Drosophila melanogaster CG17593 (PAT complex subunit CCDC47)

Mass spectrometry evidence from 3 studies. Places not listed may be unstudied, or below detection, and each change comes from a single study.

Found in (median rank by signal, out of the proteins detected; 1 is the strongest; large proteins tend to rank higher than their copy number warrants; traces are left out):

- male accessory gland [#690 of 1500 (1 study)]
- whole body [#1500 of 3100 (1 study)]

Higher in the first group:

- salm knockdown vs wild type — indirect flight muscles of adult Drosophila melanogaster — 2.4× (n=2)

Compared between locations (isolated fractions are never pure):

- jump muscle vs flight muscle — Drosophila melanogaster — 1.6× higher (n=2)